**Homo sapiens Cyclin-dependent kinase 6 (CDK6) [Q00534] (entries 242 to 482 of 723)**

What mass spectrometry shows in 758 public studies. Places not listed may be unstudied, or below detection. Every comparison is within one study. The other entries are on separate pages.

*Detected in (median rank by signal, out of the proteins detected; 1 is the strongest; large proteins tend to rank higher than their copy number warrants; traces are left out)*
stem cell-derived cardiomyocyte aggregates — #2000 of 4000 (1 study)
SK-OV-3 cells — #2200 of 4900 (2 studies, 1700 to 2600)
NCI-H1975 cells — #2800 of 7900 (1 study)
HaCaT cells — #2600 of 7100 (4 studies, 860 to 4800)
HMC3 cells — #2800 of 8100 (2 studies, 2100 to 3500)
3D bone model — #1800 of 3300 (1 study)
bone marrow leukemic blasts — #1500 of 2200 (1 study)
iPSC-derived myoblasts — #2400 of 5700 (1 study)
HCCLM3 cells — #2400 of 5800 (1 study)
cerebral organoids — #2700 of 7200 (4 studies, 1000 to 5200)
ES-2 cells — #2200 of 4800 (1 study)
KURAMOCHI cells — #2300 of 5100 (1 study)
SU.86.86 cells — #2900 of 7900 (1 study)
kidney tubular epithelial cells — #3100 of 9200 (1 study)
WPMY-1 cells — #1800 of 3100 (1 study)
pluripotent stem cells — #2400 of 5600 (1 study)
Flp-In 293 cells — #2900 of 7700 (1 study)
luminal progenitor cells — #2500 of 5800 (1 study)
Huh7 cells (Homo sapiens with Severe acute respiratory syndrome coronavirus 2) — #2500 of 5900 (2 studies, 1100 to 4000)
MFM223 and MDA-MB-231 cells — #2800 of 6900 (1 study)
iPSC-derived cardiomyocytes — #2600 of 6200 (5 studies, 1300 to 3800)
HEK293T cells — #2500 of 5800 (32 studies, middle half 1900 to 3600)
Caco-2 cells — #2500 of 5700 (4 studies, 560 to 3000)
MEL202 R625G-DEG cells — #3000 of 7900 (1 study)
LM3 cells — #2400 of 5300 (1 study)
pancreatic stroma — #2500 of 5300 (1 study)
cancer-associated fibroblasts — #2800 of 6700 (2 studies, 2500 to 3100)
KM12 cells — #2800 of 6700 (1 study)
brain — #2100 of 3800 (1 study)
skeletal muscle fibers — #1900 of 3200 (1 study)
HT-29 cells — #3100 of 8300 (4 studies, 2600 to 3700)
hTERT RPE-1 cells — #2900 of 7100 (3 studies, 2300 to 3300)
glioblastoma cells — #2700 of 6400 (5 studies, 230 to 5200)
skin fibroblasts — #2200 of 4100 (3 studies, 1900 to 2800)
MCF10A cells — #2900 of 7300 (4 studies, 1600 to 5900)
KYSE-270 cells — #3100 of 8300 (1 study)
patient-derived tumoroids — #2800 of 6600 (1 study)
T-REx-293 cells — #2900 of 7100 (2 studies, 2700 to 3100)
dental pulp stem cells — #2300 of 4400 (1 study)
A-498 cells — #2500 of 5300 (2 studies, 1900 to 3200)
exocrine pancreas parenchyma — #2700 of 5900 (1 study)
D283 Med cells — #3400 of 9600 (1 study)
SNU-423 cells — #2800 of 6600 (1 study)
RC-K8 cells — #3100 of 7800 (1 study)
osteosarcoma cells — #2900 of 7100 (1 study)
MDA-MB-231 cells — #2500 of 5100 (23 studies, middle half 2000 to 2900)
renal proximal tubular epithelial cells (Homo sapiens with BK polyomavirus) — #3000 of 7500 (1 study)
articular chondrocytes — #3000 of 7200 (1 study)
QH cells — #2100 of 3500 (1 study)
Caco-2 cells (Homo sapiens with Severe acute respiratory syndrome coronavirus 2) — #2500 of 4900 (3 studies, 1800 to 2600)
prostate cancer cells — #3500 of 9600 (1 study)
N/TERT keratinocytes — #2400 of 4700 (1 study)
bronchial epithelial cells (Homo sapiens with Severe acute respiratory syndrome-related coronavirus) — #2600 of 5400 (1 study)
HFFF-TERT fibroblasts (Homo sapiens with human cytomegalovirus) — #2700 of 5800 (1 study)
T2 cells — #2400 of 4700 (1 study)
MRC-5 cells — #2100 of 3500 (1 study)
Flp-In T-REx 293 cells — #3300 of 8300 (1 study)
SKM-1 cells — #2800 of 6000 (1 study)
pancreatic islets — #2800 of 5800 (2 studies, 1800 to 3700)
bronchial epithelial cells (Homo sapiens with Severe acute respiratory syndrome coronavirus 2) — #2600 of 5400 (1 study)
NCI-H838 cells — #2000 of 3100 (1 study)
bronchial epithelial cells — #2700 of 5500 (1 study)
colon organoids — #3100 of 7500 (1 study)
ERα-CALUX cells — #2500 of 4700 (1 study)
pancreatic tumor — #3300 of 8200 (2 studies, 3200 to 3500)
HEK293 Flp-In cells — #3400 of 8400 (1 study)
A549 cells (Homo sapiens with Severe acute respiratory syndrome coronavirus 2) — #2800 of 6000 (2 studies, 2700 to 3000)
Hep3B2.1-7 cells — #3000 of 6600 (1 study)
renal proximal tubular epithelial cells — #3200 of 7500 (1 study)
RKO cells — #3000 of 6500 (6 studies, 1800 to 4300)
iPSC-derived astrocytes — #3100 of 6900 (2 studies, 2900 to 3300)
Calu-3 cells — #3200 of 7400 (2 studies)
activated CD4+ T cells — #2200 of 3400 (1 study)
A549 cells — #3100 of 6700 (20 studies, middle half 2800 to 3600)
SK-HEP-1 cells — #2300 of 3600 (1 study)
HCT-15 cells — #2800 of 5400 (1 study)
AC16 cells — #3100 of 6500 (2 studies, 2800 to 3300)
HK-2 cells (Homo sapiens with Severe acute respiratory syndrome coronavirus 2) — #2500 of 4300 (1 study)
differentiated neurons — #2200 of 3200 (1 study)
OVCAR-8 cells — #3100 of 6600 (1 study)
H441 cells — #3400 of 7700 (2 studies, 3300 to 3500)
PC-3 cells — #3200 of 6600 (6 studies, 2600 to 3900)
pancreas — #3100 of 6400 (3 studies, 2400 to 4100)
left ventricle — #3200 of 6700 (2 studies, 2400 to 4000)
astrocytes — #2700 of 4800 (2 studies, 1800 to 3600)
cardiac fibroblasts — #2400 of 3900 (1 study)
foreskin fibroblasts — #3300 of 7200 (1 study)
kidney organoids — #2500 of 4200 (1 study)
OECM-1 cells — #3200 of 6700 (1 study)
HCT116 cells — #3200 of 6700 (15 studies, middle half 2600 to 3400)
colon cancer cells — #3100 of 6100 (1 study)
Hs 578T cells — #3000 of 5600 (2 studies, 2800 to 3100)
melanoma — #3400 of 7400 (2 studies, 2000 to 4800)
HaCaT cells (Homo sapiens with Human alphaherpesvirus 1) — #3000 of 5800 (1 study)
293T cells (Homo sapiens with Severe acute respiratory syndrome coronavirus 2) — #3500 of 7600 (1 study)
293T cells — #3500 of 7600 (1 study)
hCMEC/D3 cells — #3000 of 5500 (2 studies, 1600 to 4300)
synovial fibroblasts — #3100 of 6000 (1 study)
Capan-2 cells — #2400 of 3700 (2 studies, 1600 to 3200)
ARPE-19 cells — #3200 of 6600 (2 studies, 2200 to 4300)
Huh7 cells — #3400 of 7400 (8 studies, middle half 2700 to 3800)
meibomian gland carcinoma cells — #2500 of 3800 (1 study)
SK-MEL-2 cells — #3300 of 6600 (1 study)
interventricular septum — #3000 of 5400 (1 study)
HMEC-1 cells — #2300 of 3300 (1 study)
induced regulatory T cells — #2400 of 3500 (1 study)
colorectal tumor — #4100 of 10000 (1 study)
iPSC-derived midbrain progenitor cells — #3300 of 6700 (1 study)
A549 cells (Homo sapiens with Simian adenovirus Y25 with Severe acute respiratory syndrome coronavirus 2) — #3300 of 6400 (1 study)
GP2d cells — #3200 of 6200 (1 study)
SaOS-2 cells — #3400 of 7000 (1 study)
liver — #3400 of 7000 (3 studies, 3200 to 3800)
adrenal gland — #3400 of 6900 (2 studies, 3000 to 3800)
DLD-1 cells — #3900 of 8900 (3 studies, 3800 to 4500)
lung adenocarcinoma cells — #3500 of 7100 (2 studies, 2200 to 4800)
dermal fibroblasts — #3100 of 5700 (6 studies, 1900 to 3400)
Burkitt lymphoma tumor — #2900 of 4900 (1 study)
organotypic epidermis — #3400 of 6700 (1 study)
cholangiocytes — #3600 of 7500 (1 study)
bone marrow mesenchymal stromal cells — #3200 of 5800 (1 study)
A549 cells (Homo sapiens with Influenza A virus) — #3900 of 8600 (3 studies, 2200 to 4800)
LM2 cells — #3600 of 7400 (1 study)
cardiac organoids — #3100 of 5200 (2 studies, 2400 to 3800)
SUM159PT cells — #3200 of 5600 (3 studies, 2500 to 3600)
HEK293T cells (Homo sapiens with Severe acute respiratory syndrome coronavirus 2) — #3100 of 5200 (1 study)
induced pluripotent stem cells — #3800 of 7800 (12 studies, middle half 3100 to 4100)
synovial membrane — #3600 of 7000 (1 study)
iPSC-derived neurons — #3700 of 7500 (4 studies, 1600 to 4700)
differentiated neural progenitor cells — #3300 of 5900 (1 study)
peripheral blood mononuclear cells — #3400 of 6100 (4 studies, 1300 to 3400)
skin — #3100 of 5200 (3 studies, 3000 to 3300)
MIA PaCa-2 cells — #3600 of 6800 (5 studies, 1500 to 4200)
metastatic pancreatic ductal adenocarcinoma tumor — #3600 of 7000 (1 study)
mesenchymal stem cells — #3800 of 7500 (1 study)
KGN cells — #2800 of 4100 (3 studies, 2400 to 2900)
fibroblasts — #3700 of 7000 (4 studies, 3000 to 4500)
astrocytes (Homo sapiens with Human immunodeficiency virus 1 with Severe acute respiratory syndrome coronavirus 2) — #3300 of 5600 (1 study)
pancreatic duct-like organoids — #3100 of 5000 (2 studies, 2300 to 4000)
astrocytes (Homo sapiens with Severe acute respiratory syndrome coronavirus 2) — #3300 of 5600 (1 study)
urothelial cells — #3900 of 7500 (1 study)
transplanted colon organoids — #3100 of 4700 (1 study)
iPSC-derived midbrain dopaminergic neurons — #3700 of 6800 (2 studies, 3500 to 3900)
lung — #4200 of 8800 (3 studies, 1400 to 4700)
Huh7 cells (Homo sapiens with MERS coronavirus) — #3700 of 6900 (1 study)
mammary epithelial and breast cancer cell lines — #2900 of 4300 (1 study)
jejunal mucosa — #3600 of 6400 (1 study)
2-cell embryo — #3500 of 6100 (1 study)
Huh7 xenograft tumor (Homo sapiens with Mus musculus) — #3000 of 4400 (1 study)
dermal microvascular endothelial cells — #3700 of 6700 (2 studies, 3000 to 4400)
urothelial cells (Homo sapiens with BK polyomavirus) — #4000 of 7500 (1 study)
SKOV3-IP1 cells — #3600 of 6300 (1 study)
SK-BR-3 cells — #3400 of 5600 (1 study)
SCC13 cells — #3000 of 4400 (1 study)
BT-549 cells — #3600 of 6100 (2 studies, 2900 to 4300)
TIG-3 cells — #3800 of 6700 (1 study)
breast tumor — #3800 of 6700 (1 study)
K029A cells — #3800 of 6600 (1 study)
MDA-MB-468 cells — #4200 of 8200 (2 studies, 3900 to 4600)
breast — #3800 of 6600 (2 studies, 3500 to 4100)
SIG-M5 cells — #3600 of 5800 (1 study)
oral squamous cell carcinoma — #3200 of 4600 (1 study)
iPSC-derived retinal pigment epithelium — #4100 of 7600 (1 study)
22Rv1 cells — #3700 of 6200 (2 studies, 2600 to 4900)
blood outgrowth endothelial cells — #4300 of 8300 (1 study)
IMR-90 cells — #4100 of 7500 (1 study)
BT-474 cells — #4100 of 7300 (2 studies, 3200 to 5000)
CD4+CCR6+ T cells — #3400 of 5000 (1 study)
bladder cancer cell lines — #3400 of 4900 (1 study)
endothelial colony forming cells — #4400 of 8300 (1 study)
JHOC-5 cells — #4000 of 6900 (2 studies, 2600 to 5500)
A549-ACE2 cells (Homo sapiens with Severe acute respiratory syndrome coronavirus 2) — #3700 of 5700 (3 studies, 2400 to 4100)
pleura — #3600 of 5500 (1 study)
HFF-1 cells — #3600 of 5400 (3 studies, 2500 to 4200)
kidney — #3900 of 6400 (1 study)
HFFF-TERT fibroblasts (Homo sapiens with Human betaherpesvirus 5) — #4100 of 7000 (2 studies, 3200 to 5100)
cultured breast cell line — #4100 of 6900 (1 study)
SNU-C5 cells (Homo sapiens with Escherichia coli) — #4700 of 9100 (1 study)
gastric cancer cell lines — #4300 of 7500 (1 study)
A549-ACE2 cells — #3800 of 5700 (3 studies, 2300 to 4200)
PSN1 cells — #4800 of 8900 (1 study)
induced hepatocytes — #3900 of 5900 (1 study)
SNU-C5 cells — #4500 of 8000 (1 study)
LS1034 cells — #4500 of 7900 (1 study)
low-grade serous ovarian carcinoma cell lines — #3800 of 5500 (1 study)
Huh7 cells (Homo sapiens with SARS coronavirus) — #4100 of 6500 (1 study)
naive T cells — #3800 of 5400 (1 study)
HFFF-TERT fibroblasts — #4200 of 6900 (2 studies, 4000 to 4500)
MCF-7 cells — #4500 of 7800 (3 studies, 3200 to 5300)
anterior lens capsule — #3800 of 5500 (1 study)
iPSC-derived neuronal cells — #4500 of 7600 (1 study)
double-positive cells — #3900 of 5800 (1 study)
embryonic stem cells — #4900 of 9000 (3 studies, 1900 to 6000)
bone marrow mesenchymal stem cells — #4400 of 7100 (1 study)
enteroids — #4200 of 6300 (1 study)
fibroblasts (Homo sapiens with Murine respirovirus) — #4500 of 7300 (1 study)
A549-ACE2 cells (Homo sapiens with Severe acute respiratory syndrome-related coronavirus) — #4000 of 5700 (1 study)
LX-2 cells — #4500 of 7300 (2 studies, 4300 to 4800)
retinal pigment epithelium — #4500 of 7100 (1 study)
myocardium — #4100 of 6000 (1 study)
head and neck squamous cell carcinoma tumor — #5100 of 9200 (1 study)
choroid plexus organoids — #4200 of 6300 (1 study)
PEO1 cells — #4300 of 6300 (1 study)
Ewing sarcoma cells — #4600 of 7300 (1 study)
iPSC-derived macrophages — #5200 of 9100 (1 study)
jejunal enterocytes — #4300 of 6200 (1 study)
osteoblasts — #4600 of 7100 (1 study)
HFFF2 cells — #4500 of 6700 (1 study)
liver metastasis — #4600 of 7000 (1 study)
HUVEC — #4800 of 7500 (4 studies, 3100 to 5900)
giant cell tumor of bone cells — #4700 of 7000 (1 study)
skin tumor — #4500 of 6500 (1 study)
HFFF2 cells (Homo sapiens with Human betaherpesvirus 5) — #4700 of 6800 (1 study)
cardiac endothelial cells — #5200 of 8400 (1 study)
liver endothelial cells — #5200 of 8400 (1 study)
SW1463 cells — #5300 of 8600 (1 study)
BT-20 cells — #5300 of 8100 (1 study)
ovarian tumor — #5300 of 8100 (2 studies, 5000 to 5700)
trophectoderm-like cells — #5700 of 8600 (1 study)
iPSC-derived dopaminergic neurons — #6100 of 8800 (1 study)

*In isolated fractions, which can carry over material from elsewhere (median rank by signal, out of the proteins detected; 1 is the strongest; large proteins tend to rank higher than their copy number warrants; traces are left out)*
BEL-1 cells, cell surface — #400 of 2300 (1 study)
K562 cells, lysosomal insoluble fraction — #530 of 3600 (1 study)
SH-SY5Y cells, plasma membrane — #710 of 4600 (1 study)
KG-1a cells, SMA-resistant membranes — #590 of 2700 (1 study)
MOLM-14 cells, extracellular vesicles — #610 of 2800 (1 study)
nasal epithelial cells, mucus — #740 of 4000 (1 study)
3D bone model, culture medium — #600 of 2300 (1 study)
bronchial epithelial cells, mucus — #800 of 4000 (1 study)
NB-EBC1 cells, plasma membrane — #1000 of 5000 (1 study)
HEK293T cells, microsomes — #1200 of 6400 (1 study)
Jurkat cells, extracellular vesicles — #1000 of 4100 (2 studies)
Kelly cells, plasma membrane — #950 of 3400 (1 study)
fibroblasts, cytosol — #1300 of 6100 (1 study)
fibroblasts, cytosol (Homo sapiens with Murine respirovirus) — #1400 of 5900 (1 study)
K562 cells, NP-40-soluble fraction — #1300 of 5400 (1 study)
neuroblastoma xenograft, plasma membrane — #1300 of 4300 (1 study)
NGP cells, plasma membrane — #1600 of 5500 (1 study)
IMR-90 cells, soluble fraction — #1900 of 7100 (1 study)

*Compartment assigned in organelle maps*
cytosol — U2OS cells, NCI-H2009 cells, Flp-In 293 cells, HEK293 cells, SGBS adipocytes, SGBS preadipocytes, THP-1 cells, CFBE41o- cells, A549 cells

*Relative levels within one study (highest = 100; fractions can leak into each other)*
haematopoietic and lymphoid cancer cell lines 100, autonomic ganglia cancer cell lines 85, kidney cancer cell lines 78, soft tissue cancer cell lines 71, down to bone cancer cell lines 12
MDA-MB-157 cells 100, HCC1143 cells 99, SUM149PT cells 97, HCC38 cells 90, down to T47D cells 33
HCC1599 cells 100, BT-549 cells 71, MDA-MB-231 cells 57, SUM185PE cells 56, down to MDA-MB-453 cells 23